== Glycine max LOC100499700 (Remorin) ==

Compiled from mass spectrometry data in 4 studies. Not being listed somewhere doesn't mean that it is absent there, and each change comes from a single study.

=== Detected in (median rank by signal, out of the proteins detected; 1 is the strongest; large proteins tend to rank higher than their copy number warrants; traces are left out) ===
• leaf [#460 of 1900 (3 studies, 360 to 540)]
• leaf (Glycine max with Tetranychus urticae) [#540 of 840 (1 study)]
• root [#2600 of 5500 (1 study)]

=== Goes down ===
• flooding (2 days) vs non-flooded, in wild type, in roots including hypocotyl of 4-day-old soybean seedlings, cultivar Enrei: 2.1× (n=3)
• flooding (2 days) vs non-flooded, in mutant line, in roots including hypocotyl of 4-day-old soybean seedlings, flooding-tolerant mutant line: 3.3× (n=3)